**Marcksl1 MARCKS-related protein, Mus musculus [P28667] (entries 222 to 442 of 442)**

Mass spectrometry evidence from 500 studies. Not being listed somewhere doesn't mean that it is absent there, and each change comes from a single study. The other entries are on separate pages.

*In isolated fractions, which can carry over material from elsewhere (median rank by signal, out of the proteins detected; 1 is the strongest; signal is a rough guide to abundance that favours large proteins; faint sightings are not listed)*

* bone marrow, membranes | no. 700 of 8500 (1 study)
* bone marrow neutrophils, neutrophil extracellular traps (Mus musculus with SFTS virus) | no. 530 of 4200 (1 study)
* bone marrow neutrophils, neutrophil extracellular traps | no. 630 of 4600 (1 study)
* brain, synaptic vesicles | no. 550 of 3100 (1 study)
* brain endothelial cells, extracellular vesicles | no. 800 of 4900 (1 study)
* inferior colliculus, synaptosome-enriched P2 fraction | no. 840 of 4700 (1 study)
* SCLC cells, extracellular vesicles | no. 580 of 2300 (1 study)
* neocortex, polysomes | no. 540 of 2000 (1 study)
* cerebellum, synaptic membranes | no. 720 of 3000 (1 study)
* brain and spinal cord, myelin | no. 930 of 4400 (1 study)
* GT1-7 cells, light organelle pellet | no. 840 of 3500 (1 study)
* embryonic stem cells, nucleus | no. 780 of 3100 (1 study)
* embryonic stem cells, cytosol | no. 820 of 3300 (1 study)
* bone marrow, cytoplasm | no. 1200 of 7300 (1 study)
* cancer-associated fibroblasts, culture medium | no. 850 of 3400 (1 study)
* pancreas, soluble fraction | no. 940 of 4000 (1 study)
* dermal microvascular endothelial cells, extracellular vesicles | no. 980 of 3300 (1 study)

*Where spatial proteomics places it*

* plasma membrane | E14TG2a cells

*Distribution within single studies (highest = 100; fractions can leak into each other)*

* thymus 100, spleen 44
* blastocyst 100, morula 30, 8-cell embryo 14, 4-cell embryo 5, down to MII oocytes 3
* BV-2 cells 100, cultured microglia 97, microglia 24
* brain 100, liver 29, kidney 26
* brain 100, liver 91, subcutaneous white adipose tissue 74, kidney 65, down to heart 20
* dorsal root ganglion 100, dorsal spinal cord 70, sciatic nerve 52, paw skin 17
* fractions of 4T1 cells: small extracellular vesicles 100, large extracellular vesicles 50, 2800 g pellet 50, motile vesicles 37, down to blebbisomes 16

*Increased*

* mouse oocytes and preimplantation embryos | 8-cell embryo vs 4-cell embryo | 2.5-fold (n=3)
* secreted proteins in concentrated culture supernatant of mouse 9091 pancreatic cancer cells | trametinib plus nintedanib (3 days) vs untreated | 1.8-fold (n=3)
* secreted proteins in concentrated culture supernatant of mouse 9091 pancreatic cancer cells | trametinib plus nintedanib (7 days) vs untreated | 3.2-fold (n=3)
* aorta arch of adult male Ldlr-/- mice | high-fat diet vs normal chow diet | 1.6-fold (n=5)
* primary B cells from mouse lymph nodes, activated in culture | LPS + IL-4 stimulation vs naive | 2.7-fold (n=3)
* primary B cells from mouse lymph nodes, activated in culture | rapamycin vs no rapamycin, both with anti-IgM + anti-CD40 + IL-4 | 1.6-fold (n=3)
* primary B cells from mouse lymph nodes | activated vs naive | 2.9-fold (n=3)
* CD19+ B cells sorted from lymph nodes of adult C57BL/6 mice | LPS and IL-4 (24 h) vs naive | 3-fold (n=3)
* B cells purified from lymph nodes of adult C57BL/6 mice | anti-CD40 (40 h) vs naive | 4.7-fold (n=3)
* B cells purified from lymph nodes of adult C57BL/6 mice | anti-CD40 + IL-4 (40 h) vs naive | 3.7-fold (n=3)
* B cells purified from lymph nodes of adult C57BL/6 mice | anti-IgM (40 h) vs naive | 3.8-fold (n=3)
* B cells purified from lymph nodes of adult C57BL/6 mice | anti-IgM + anti-CD40 (40 h) vs naive | 4.7-fold (n=3); this study has 2 more such comparisons
* blastocysts from C57BL/6J female x PWK/PhJ male mice, cultured in vitro from 8-cell embryos vs full-grown oocytes of C57BL/6J female mice | blastocyst vs full-grown oocyte | 5.5-fold (n=2)
* cytoplasmic fraction of bone marrow cells from INR leukemic mice co-cultured with bone marrow endothelial cells | Compound 27 Elovl1 inhibitor (5 days) vs vehicle | 2.7-fold (n=3)
* membrane fraction of bone marrow cells from INR leukemic mice co-cultured with bone marrow endothelial cells | Compound 27 Elovl1 inhibitor (7 days) vs vehicle | 1.9-fold (n=3)
* bone marrow-derived macrophages from mice | LPS (24 h) vs untreated, wild type | 4-fold (n=3)
* bone marrow-derived macrophages from mice | LPS (48 h) vs untreated, wild type | 3.8-fold (n=3)
* bone marrow-derived macrophages of C57BL/6 mice differentiated in culture with CSF1 | LPS vs untreated | 3-fold (n=3)
* bone marrow-derived macrophages differentiated in vitro with M-CSF from C57BL/6J mice | LPS (10 ng/ml, 24 h) vs untreated | 4.1-fold (n=4)
* bronchoalveolar lavage fluid of mice | LPS (48 h) vs unchallenged, wild type mice | 6.6-fold
* bronchoalveolar lavage fluid of mice | LPS (48 h) vs unchallenged, mannose receptor knockout mice | 7.6-fold
* primary CD4+ T cells from mice transduced with an empty vector | CD3/CD28 activation for 24 h vs non-stimulated, empty vector | 1.9-fold (n=4)
* mouse CD8 T cells activated and expanded in culture for 8 days | SGC-0946 vs DMSO | 1.7-fold (n=4)
* CD8+ T cells from wild-type mice | CD3/CD28 stimulation for 48 h vs not stimulated, Foxk1 knockout | 8.1-fold (n=4)
* EpCAM+ colonic epithelial cells sorted from distal colon of C57BL/6 mice | wild-type C. rodentium-attached cells (6 dpi) vs uninfected | 1.6-fold (n=3)
* cultured primary cortical neurons from mouse embryos (DIV7) | glutamate (240 min) vs untreated | 2.2-fold (n=3)
* mouse cytotoxic T lymphocytes (CD8+ effector T cells) expanded in culture | anti-CD3 restimulation (4.5 h) vs IL-2 maintained unstimulated, both untreated | 2.4-fold (n=4)
* distal colon of mice | treated vs untreated | 1.9-fold (n=8)
* duodenum of adult MCPT5Cre x ST2f/f mast cell ST2 conditional knockout mice | Hpb infection (day 14) vs naive, in mast cell ST2 cKO mice | 2.1-fold (n=4)
* mouse embryonic stem cell-derived gastruloids | 120 h vs 0 h | 1.5-fold (n=3)
* mouse embryonic stem cell-derived gastruloids | 96 h vs 0 h | 1.8-fold (n=3)
* immortalized adult-derived mouse microglial (IMG) cells | LPS (24 h) vs untreated, in wild type cells | 11-fold (n=3)
* immortalized adult-derived mouse microglial (IMG) cells | LPS (24 h) vs untreated, in Kdm5b knockout cells | 8.3-fold (n=3)
* immortalized bone marrow-derived macrophages (iBMDMs) from mouse | LPS (200 ng/ml, 8 h) vs untreated | 2.1-fold (n=4)
* immortalized bone-marrow-derived macrophages from mice | extracellular Kdo2-lipid A (1 ng/mL, 24 h) vs untreated | 2-fold (n=3)
* immortalized bone-marrow-derived macrophages from mice | Pam3CSK4 priming then transfected Kdo2-lipid A vs untreated | 2-fold (n=3)
* immortalized mouse macrophages (wild type) | LPS (6 h) vs untreated | 3.9-fold (n=3)
* immortalized mouse macrophages (wild type) | LPS (24 h) vs untreated | 3-fold (n=3)
* immortalized mouse macrophages with CRISPR MARCKS knockout | LPS (6 h) vs untreated, in MARCKS knockout cells | 2.7-fold (n=3)
* immortalized mouse macrophages with CRISPR MARCKS knockout | LPS (24 h) vs untreated, in MARCKS knockout cells | 2.4-fold (n=3)
* intestinal epithelial cells isolated from the colon of mice | wild-type Citrobacter rodentium infection vs uninfected | 2.1-fold (n=2)
* intestinal epithelial cells isolated from the colon of mice | infection with Citrobacter rodentium lacking Map and EspF vs uninfected | 1.9-fold (n=2)
* kidney of adult male C57BL/6 mice | sepsis-associated acute kidney injury vs sepsis without kidney injury, both 24 h after LPS | 2.3-fold (n=6)
* liver of mice | CDAHFD vs regular chow | 1.9-fold (n=6)
* liver of LAP-tTA/tetO-MYC mice | MYC-driven hepatocellular carcinoma (MYC on) vs normal liver (MYC off) | 5.3-fold (n=9)
* livers of adult female mice after 24 h fasting | hepatocyte Tsc1 knockout with RagA GTP vs wild type | 1.8-fold (n=4)
* liver of mice | advanced NASH (fibrotic) vs normal | 2-fold (n=8)
* cytoplasmic fraction of livers from 3-month-old C57BL/6 mice | hepatocyte-specific Atg7 knockout vs control | 17-fold
* liver of adult male mice | fast food-mimicking diet vs low-fat diet, both at 22 °C for 24 weeks | 1.6-fold (n=6)
* lung of adult C57BL/6J mice | bleomycin (21 days) vs PBS, in wild type | 1.6-fold (n=3)
* mouse macrophages in culture | Neisseria OMVs (50 µg/mL, 24 h) vs PBS | 4.5-fold (n=3)
* macrophages differentiated in culture from mouse Hoxb8 progenitors with M-CSF | LPS (100 ng/ml, 24 h) vs untrained | 13-fold (n=4)
* macrophages differentiated in culture from mouse Hoxb8 progenitors with M-CSF | poly(I:C) (10 µg/ml, 24 h) vs untrained | 15-fold (n=4)
* mouse MBEC4 brain microvascular endothelial cells | low arginine vs normal arginine medium, both with DMSO | 1.6-fold (n=3)
* mouse MBEC4 brain microvascular endothelial cells | low arginine vs normal arginine medium, both with GCN2iB | 2.2-fold (n=3)
* mouse MBEC4 brain microvascular endothelial cells | GCN2iB vs DMSO, in low arginine medium | 1.7-fold (n=3)
* matrix vesicles isolated from extracellular matrix of MC3T3-E1 mouse osteoblast cultures | day 21 vs day 7 of osteogenic differentiation | 1.5-fold (n=3)
* oocyte-like cells (mini-oocytes) induced in culture from mouse embryonic stem cells vs fully grown oocytes collected from ovaries of mice | 8F mini-oocytes (day 21) vs in vivo fully grown oocytes | 2.9-fold (n=3)
* mouse oocytes and preimplantation embryos | morula vs 8-cell embryo | 2.1-fold (n=3)
* MutuDC dendritic cell line from mouse | CpG vs mock | 2.1-fold (n=3)
* MutuDC dendritic cell line from mouse | bafilomycin A1 vs mock | 2.5-fold (n=3)
* naive CD4+ T cells purified from spleens of mice | 24 h activation with anti-CD3/CD28 vs resting, young mice | quantified only in young activated (n=3)
* polysome fraction from neocortex of CD-1 mice | E17 vs E15.5 | 1.8-fold (n=3)
* mouse NIH-3T3 fibroblasts | valinomycin with oleic acid vs valinomycin alone | quantified only in Valinomycin + oleic acid (n=3)
* oocytes isolated from mouse ovaries | postnatal day 10 vs day 5 | 1.8-fold (n=6)
* pancreas of mice | cerulein-induced acute pancreatitis vs sham | 2.3-fold (n=6)
* proximal colon of mice | treated vs untreated | 2-fold (n=8)
* mouse RAW264.7 macrophage cell line | IFN-γ and LPS (24 h) vs untreated | 8.8-fold (n=3, technical repeats)
* serum-free culture medium (secretome) of mouse RAW264.7 macrophages | repeated LPS stimulation (LPS-tolerant) vs single LPS stimulation | 6.5-fold (n=4)
* RAW264.7-Dox-Cas9 mouse macrophage cells with Cas9 induced by doxycycline | LPS vs untreated, in ROSA control knockout cells | 6.1-fold (n=3)
* mouse RAW 264.7 macrophage cells | LPS (24 h) vs untreated | 4.9-fold (n=3)
* sorted blood reticulocytes of mice | Maea conditional knockout (Vav1-Cre) vs wild type | 1.5-fold (n=2)
* retinas of young adult C57BL/6J mice raised in the dark until P28 then in cyclic light | rd10 retinal degeneration vs wild type | quantified only in rd10 (n=6)
* right ventricle of mice | Pkp2 conditional knockout vs control | 1.5-fold (n=5)
* flow-sorted splenic CD4+ T cells from Plasmodium chabaudi-infected mice at day 6 of infection | activated (CD11a-positive) vs control (CD11a-negative) CD4+ T cells, in wild-type mice | quantified only in WT activated (n=3)
* flow-sorted splenic CD4+ T cells from Plasmodium chabaudi-infected mice at day 6 of infection | activated (CD11a-positive) vs control (CD11a-negative) CD4+ T cells, in P2rx7 knockout mice | 5.3-fold (n=3)
* superior mesenteric artery of 14-week-old mice | smooth muscle-specific LRP1 knockout vs wild type | quantified only in LRP1 knockout (n=4)
* testis of six-week-old male C57 mice | NHWD870 (4 mg/kg, 3 weeks) vs untreated | 2-fold (n=3)

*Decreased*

* splenic CD23+ B cells from mice, purified and stimulated in vitro | TLR9 ligand added vs none, in wild-type B cells stimulated with anti-IgM and anti-CD40 | 2.3-fold (n=4)
* splenic CD23+ B cells from mice, purified and stimulated in vitro | TLR9 ligand added vs none, in Rock1 knockout B cells stimulated with anti-IgM and anti-CD40 | 2.3-fold (n=4)
* single pre-implantation mouse embryos | L-carnitine vs none, both under mTOR inhibitor for 2 days | 2.6-fold (n=5)
* single pre-implantation mouse embryos | L-carnitine vs none, both under mTOR inhibitor for 5 days | 2.7-fold (n=4)
* single pre-implantation mouse embryos | FOXO inhibitor vs none, both under mTOR inhibitor for 2 days | 1.9-fold (n=5)
* single pre-implantation mouse embryos | FOXO inhibitor vs none, both under mTOR inhibitor for 5 days | 1.8-fold (n=4)
* membrane fraction of bone marrow cells from INR leukemic mice cultured ex vivo | methyl beta-cyclodextrin (6 h) vs vehicle | 1.8-fold (n=3)
* sorted CD45-intermediate B220-intermediate IgM-negative pro- and pre-B cell precursors from bone marrow of mice | leukemia with heterozygous mutant IL7R vs control pro/pre-B cells | 1.8-fold (n=3)
* brain of mice | aged vs postnatal day 25 | 9.8-fold (n=3)
* brain of C57BL/6J mice | 4 weeks vs 1 week of age | 3.9-fold (n=9)
* brain of C57BL/6J mice | 8 weeks vs 4 weeks of age | 1.8-fold (n=10)
* crude synaptic vesicle fraction from brains of mice | 3 months vs 1 month old, wild type | 3.7-fold (n=3)
* crude synaptic vesicle fraction from brains of mice | 10 months vs 1 month old, wild type | 5.2-fold (n=3)
* cultured Kras-driven mouse cancer cells (PMXS vector control line) | 24 h starvation vs untreated | 1.3-fold (n=3)
* cerebral cortex of 6-week-old male mice | 7-nitroindazole vs untreated, in Cntnap2 knockout | 2.5-fold (n=4)
* in vitro activated cytotoxic T lymphocytes from mouse, maintained in IL-2 | cycloheximide vs none, during 4.5 h anti-CD3 restimulation, wild type | 1.7-fold (n=4)
* immortalized mouse embryonic fibroblasts | Clpp knockout vs control, both with non-targeting siRNA | quantified only in control (n=3)
* immortalized mouse embryonic fibroblasts | Lonp1 siRNA knockdown (48 h) vs non-targeting siRNA | quantified only in control (n=3)
* mouse E14Tg2a embryonic stem cells | 2iL to serum/LIF for 3 days vs 2iL | 1.7-fold (n=3)
* mouse EPP2 pancreatic cancer cells with doxycycline-induced Cas9 | Elp3 knockout vs control, both DMSO | 2.2-fold (n=5)
* mouse EPP2 pancreatic cancer cells with doxycycline-induced Cas9 | Ctu1 knockout vs control, both with 50 nM rapamycin | 2.2-fold (n=5)
* mouse EPP2 pancreatic cancer cells with doxycycline-induced Cas9 | Elp3 knockout vs control, both with 50 nM rapamycin | 2.7-fold (n=5)
* mouse EPP2 pancreatic cancer cells with doxycycline-induced Cas9 | 50 nM rapamycin (40 h) vs DMSO in Ctu1 knockout cells | 1.9-fold (n=5)
* mouse EPP2 pancreatic cancer cells with doxycycline-induced Cas9 | 50 nM rapamycin (40 h) vs DMSO in Elp3 knockout cells | 1.6-fold (n=5)
* immortalized adult-derived mouse microglial (IMG) cells | Kdm5b knockout pool vs wild type, both with LPS for 24 h | 2-fold (n=3)
* immortalized bone marrow-derived macrophages (iBMDMs) from mouse | norbergenin (50 µM, 1 h) pretreatment before LPS vs LPS alone | 2.3-fold (n=4)
* immortalized bone-marrow-derived macrophages from mice | extracellular lipid IVa vs extracellular Kdo2-lipid A (1 ng/mL, 24 h) | 2.2-fold (n=3)
* inguinal white adipose tissue of adult male C57BL/6J mice | high-fat diet-induced obesity vs chow-fed control | 2.1-fold (n=5)
* mini-gut organoids grown from mouse Lgr5+ intestinal stem cells in Matrigel | differentiated enterocyte-like state (Wnt inhibition with IWP-2) vs crypt-like state (Wnt stimulation with CHIR99021) | 17-fold (n=3)
* mini-gut organoids grown in Matrigel from mouse Lgr5+ intestinal stem cells | differentiated (Wnt inhibition, IWP-2) vs crypt-like (Wnt stimulation, CHIR99021) | 16-fold (n=3)
* cultured mouse keratinocytes co-cultured with dermal fibroblasts | Foxn1 overexpression vs GFP control, both in normoxia | 1.6-fold
* cultured mouse keratinocytes co-cultured with dermal fibroblasts | Foxn1 overexpression vs GFP control, both in hypoxia | 1.5-fold
* kidney of C57BL/6J mice | 4 weeks vs 1 week of age | 8.4-fold (n=10)
* whole lenses of postnatal day 1 C57BL/6J mice vs whole lenses of embryonic day 15.5 C57BL/6J mice | postnatal day 1 vs embryonic day 15.5, wild type | 1.9-fold (n=3)
* whole lenses of postnatal day 30 C57BL/6J mice vs whole lenses of postnatal day 1 C57BL/6J mice | postnatal day 30 vs postnatal day 1, wild type | 1.5-fold (n=3)
* liver of mice fed a choline-deficient, L-amino acid-defined, high-fat diet | Cideb ASO vs control ASO, both on CDAHFD | 1.9-fold (n=6)
* liver of C57BL/6J mice | 4 weeks vs 1 week of age | 1.8-fold (n=10)
* CD11b-positive microglia isolated from cerebrum of mice | APP NL-G-F knock-in vs wild type, 12 months old | 1.7-fold (n=3)
* neural stem cells differentiated in culture from mouse E14 embryonic stem cells | Mettl9 knockout vs wild type | 1.8-fold (n=3)
* NIH3T3 mouse fibroblast stable clones expressing human Erk1 | day 3 vs day 1 after plating, wild-type Erk1 | 2-fold (n=3)
* oocytes isolated from mouse ovaries | postnatal day 5 vs day 2 | 5.4-fold (n=6)
* oocytes isolated from mouse ovaries | postnatal day 21 vs day 15 | 1.8-fold (n=6)
* paw skin (dermis and epidermis) of C57BL/6J mice | 14-week-old vs 4-week-old females | 3-fold (n=4)
* primary hepatocytes isolated from liver of adult male C57BL/6NTac mice and 2D-cultured vs liver of adult male C57BL/6NTac mice | 24 h 2D culture of primary hepatocytes vs whole liver | 16-fold (n=8)
* primary myoblasts isolated from mouse gastrocnemius muscle and expanded in culture | ERK inhibitor (24 h) vs DMSO | 1.9-fold (n=3)
* serum-free conditioned medium of mouse RAW264.7 macrophage cells | DMXAA (4 h) vs DMSO | 2.1-fold (n=3)
* sciatic nerve of C57BL/6J mice | 14-week-old vs 4-week-old females | 2.1-fold (n=3)
* back skin of adult mice | zileuton vs vehicle gel, both with imiquimod | 2-fold (n=6)
* subcutaneous white adipose tissue of male C57BL/6J mice | cold (5 °C) vs thermoneutral (30 °C), 3 weeks | 1.6-fold (n=5)

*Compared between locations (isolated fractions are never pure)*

* extracellular vesicles from mouse 4T1 breast cancer cells | MoVes vs small EVs | 2.4-fold lower (n=3)
* extracellular vesicles from mouse 4T1 breast cancer cells | MoVes vs large EVs | 1.6-fold lower (n=3)
* Mus musculus | brain capillary fraction vs whole brain lysate | 13-fold lower (n=4)
* Mus musculus | isolated brain endothelial cells vs full brain tissue | quantified only in Full brain (n=4)
* Mus musculus synaptic membranes | cerebellum vs hippocampus, males | 1.9-fold higher (n=4)
* Mus musculus | GFP-positive interneurons vs GFP-negative cells, both from sham mice | 2.5-fold higher (n=6)
* Mus musculus | GFP-positive interneurons vs GFP-negative cells, both sham | 4.4-fold higher (n=6)
* Mus musculus | cTECs vs mTECs | 1.5-fold lower (n=3)
* Mus musculus | dentate gyrus granule cells vs CA pyramidal cells | 3.9-fold higher (n=2)
* FACS-sorted cells from mouse embryonic stem cell-derived gastruloids | BFP-positive vs reporter-negative cells | 3-fold lower (n=3)
* Mus musculus | kidney vs brain | 3.9-fold lower (n=2)
* Mus musculus | abscess vs cortex, 4 days post infection | 7-fold higher (n=3)
* Mus musculus | abscess vs cortex, 10 days post infection | 10-fold higher (n=2)
* Mus musculus | Lgr5-high cells vs Lgr5-low cells | 5.5-fold higher (n=12)
* Mus musculus | liver vs brain | 3.5-fold lower (n=2)
* Mus musculus | pDC vs cDC1 | 4.8-fold lower (n=4)
* Mus musculus | pDC vs cDC2 | 3.3-fold lower (n=4)
* Mus musculus | preCFU-E vs preMegE, both wild type | 2.1-fold lower (n=3)
* Mus musculus | thymus vs spleen | 2-fold higher (n=3)

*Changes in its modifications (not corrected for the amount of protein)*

* S101 phosphorylation (UID108467): mouse IB10 embryonic stem cells | 0.1 Gy X-rays vs unirradiated, 0.5 h after irradiation | 2.1-fold lower (n=6)
* S101 phosphorylation (UID108467): mouse IB10 embryonic stem cells | 1 Gy X-rays vs unirradiated, 0.5 h after irradiation | 2.7-fold lower (n=6)
* S101 phosphorylation (UID108467): mouse IB10 embryonic stem cells | 0.1 Gy X-rays vs unirradiated, 24 h after irradiation | 1.6-fold lower (n=6)
* S101 phosphorylation (P28667): mouse NMuMG mammary epithelial cells stably expressing the indicated construct | Fgfr2 lacking exon 18 overexpression vs GFP | quantified only in Fgfr2-dE18 (n=4)
* S101 phosphorylation (P28667): mouse NMuMG mammary epithelial cells stably expressing the indicated construct | Fgfr2 lacking exon 18 vs full-length Fgfr2 | 2.1-fold higher (n=4)
* S101+S104 phosphorylation (P28667): hippocampus of 4-week-old mice | TrkC D240A;D242A knock-in vs wild type | 1.7-fold higher (n=4)
* S104 phosphorylation (P28667): mouse 3T3-L1 adipocytes differentiated in culture | dexamethasone vs untreated, both insulin-stimulated | 2.1-fold lower (n=4)
* S104 phosphorylation (P28667): mouse 3T3-L1 adipocytes differentiated in culture | TNF vs untreated, both insulin-stimulated | 2.9-fold higher (n=4)
* S104 phosphorylation (P28667): mouse 3T3-L1 adipocytes differentiated in culture | TNF vs untreated, both unstimulated | 2.7-fold higher (n=4)
* S104 phosphorylation (P28667): cortex of 4-6 week-old mice | TrkC D240A;D242A knock-in vs wild type | 1.4-fold higher (n=4)
* S104 phosphorylation (UID37754): mouse IB10 embryonic stem cells | 1 Gy X-rays vs unirradiated, 5 min after irradiation | 1.8-fold lower (n=6)
* S104 phosphorylation (UID37754): mouse IB10 embryonic stem cells | 1 Gy X-rays vs unirradiated, 0.5 h after irradiation | 1.6-fold lower (n=6)
* S104 phosphorylation (P28667): mouse NIH3T3 cell clones stably expressing human Erk1 | day 3 vs day 1 after plating, Erk1 R84H | 4.1-fold lower (n=3)
* S104 phosphorylation (P28667): mouse NMuMG mammary epithelial cells stably expressing the indicated construct | full-length Fgfr2 overexpression vs GFP | 2.2-fold higher (n=4)
* S104 phosphorylation (P28667): mouse NMuMG mammary epithelial cells stably expressing the indicated construct | Fgfr2 lacking exon 18 overexpression vs GFP | 4.7-fold higher (n=4)
* S104 phosphorylation (P28667): mouse NMuMG mammary epithelial cells stably expressing the indicated construct | Fgfr2 lacking exon 18 vs full-length Fgfr2 | 2.1-fold higher (n=4)
* S104 phosphorylation (P28667): mouse NMuMG mammary epithelial cells stably expressing the indicated construct | Fgfr2 lacking exon 18 fused to Bicc1 vs full-length Fgfr2 fused to Bicc1 | 1.8-fold higher (n=3)
* S120 phosphorylation (P28667): quiescent primary lung fibroblasts from mice, grown to confluence in culture | 32 °C vs 37 °C, both in 350 mOsm/l medium | 2.5-fold lower (n=2)
* S132 phosphorylation (P28667): quiescent primary lung fibroblasts from mice, grown to confluence in culture | 450 mOsm/l medium vs 350 mOsm/l control, both at 37 °C | 1.3-fold higher (n=2)
* S135 phosphorylation (P28667): quiescent primary lung fibroblasts from mice, grown to confluence in culture | 450 mOsm/l medium vs 350 mOsm/l control, both at 37 °C | 1.9-fold higher (n=2)
* S22 phosphorylation (P28667): mouse 3T3-L1 adipocytes differentiated in culture | insulin (100 nM, 10 min) vs no insulin, in dexamethasone-treated cells | quantified only in dex insulin (n=4)
* S22 phosphorylation (P28667): ULK1/ULK2 double knockout mouse embryonic fibroblasts | HBSS starvation (1 h) vs fed DMEM, in ULK1-re-expressing cells | 1.5-fold higher (n=5)
* S22 phosphorylation (P28667): mouse embryonic stem cells grown in SILAC medium | etoposide (0.5 µM, 4 h) vs untreated | 1.7-fold lower (n=2)
* S22 phosphorylation (P28667): hippocampus of adult male C57BL/6N mice | pilocarpine-induced status epilepticus vs mock treatment, both 4 h after, diazepam given to both | 1.3-fold lower (n=4)
* S22 phosphorylation (P28667): mouse NIH3T3 cell clones stably expressing human Erk1 | day 3 vs day 1 after plating, Erk1 R84H | 2.4-fold lower (n=3)
* S22 phosphorylation (P28667): mouse NMuMG mammary epithelial cells stably expressing the indicated construct | Fgfr2 lacking exon 18 vs full-length Fgfr2 | 2.5-fold higher (n=4)
* S22 phosphorylation (P28667): mouse NMuMG mammary epithelial cells stably expressing the indicated construct | Fgfr2 lacking exon 18 fused to Bicc1 vs full-length Fgfr2 fused to Bicc1 | 2.7-fold higher (n=3)
* S36 phosphorylation (P28667): mouse 3T3-L1 adipocytes differentiated in culture | TNF vs untreated, both insulin-stimulated | 6.4-fold higher (n=4)
* S36 phosphorylation (P28667): mouse 3T3-L1 adipocytes differentiated in culture | TNF vs untreated, both unstimulated | 4.4-fold higher (n=4)
* S71 phosphorylation (P28667): mouse embryonic stem cells grown in SILAC medium | etoposide (0.5 µM, 4 h) vs untreated | 1.9-fold higher (n=2)
* S93 phosphorylation (P28667): mouse NMuMG mammary epithelial cells stably expressing the indicated construct | full-length Fgfr2 overexpression vs GFP | 1.9-fold higher (n=4)
* S93 phosphorylation (P28667): mouse NMuMG mammary epithelial cells stably expressing the indicated construct | Fgfr2 lacking exon 18 overexpression vs GFP | 4.4-fold higher (n=4)
* S93 phosphorylation (P28667): mouse NMuMG mammary epithelial cells stably expressing the indicated construct | Fgfr2 lacking exon 18 vs full-length Fgfr2 | 2.3-fold higher (n=4)
* S93 phosphorylation (P28667): mouse NMuMG mammary epithelial cells stably expressing the indicated construct | Fgfr2 lacking exon 18 fused to Bicc1 vs full-length Fgfr2 fused to Bicc1 | 1.9-fold higher (n=3)
* T14 phosphorylation (UID136165): mouse IB10 embryonic stem cells | 0.1 Gy X-rays vs unirradiated, 0.5 h after irradiation | 2-fold lower (n=6)
* T148 phosphorylation (P28667): mouse 3T3-L1 adipocytes differentiated in culture | TNF vs untreated, both insulin-stimulated | 3.5-fold higher (n=4)
* T148 phosphorylation (P28667): mouse 3T3-L1 adipocytes differentiated in culture | dexamethasone vs untreated, both unstimulated | 3-fold lower (n=4)
* T148 phosphorylation (P28667): mouse 3T3-L1 adipocytes differentiated in culture | TNF vs untreated, both unstimulated | 3.5-fold higher (n=4)
* T148 phosphorylation (P28667): quiescent primary lung fibroblasts from mice, grown to confluence in culture | 32 °C vs 37 °C, both in 350 mOsm/l medium | 1.9-fold lower (n=2)
* T148 phosphorylation (P28667): mouse NMuMG mammary epithelial cells stably expressing the indicated construct | Fgfr2 lacking exon 18 overexpression vs GFP | 3.1-fold higher (n=4)
* T148 phosphorylation (P28667): mouse NMuMG mammary epithelial cells stably expressing the indicated construct | Fgfr2 lacking exon 18 vs full-length Fgfr2 | 2.1-fold higher (n=4)
* T148 phosphorylation (P28667): mouse NMuMG mammary epithelial cells stably expressing the indicated construct | Fgfr2 lacking exon 18 fused to Bicc1 vs full-length Fgfr2 fused to Bicc1 | 2-fold higher (n=3)
* T85 phosphorylation (P28667): 3T3-L1 adipocytes differentiated in culture from fibroblasts | insulin stimulation vs no insulin, both untreated | 1.8-fold lower (n=4)
* T85 phosphorylation (P28667): mouse 3T3-L1 adipocytes differentiated in culture | dexamethasone vs untreated, both insulin-stimulated | 3.2-fold lower (n=4)
* T85 phosphorylation (P28667): mouse 3T3-L1 adipocytes differentiated in culture | TNF vs untreated, both insulin-stimulated | 2.6-fold higher (n=4)
* T85 phosphorylation (P28667): mouse 3T3-L1 adipocytes differentiated in culture | dexamethasone vs untreated, both unstimulated | 2.5-fold lower (n=4)
* T85 phosphorylation (P28667): mouse 3T3-L1 adipocytes differentiated in culture | TNF vs untreated, both unstimulated | 2.6-fold higher (n=4)
* T85 phosphorylation (P28667): mouse NIH3T3 cell clones stably expressing human Erk1 | day 3 vs day 1 after plating, wild-type Erk1 | 3.4-fold lower (n=3)
* T85 phosphorylation (P28667): mouse NIH3T3 cell clones stably expressing human Erk1 | day 3 vs day 1 after plating, Erk1 R84H | 3.2-fold lower (n=3)
* T85 phosphorylation (P28667): mouse NMuMG mammary epithelial cells stably expressing the indicated construct | full-length Fgfr2 overexpression vs GFP | 2.3-fold higher (n=4)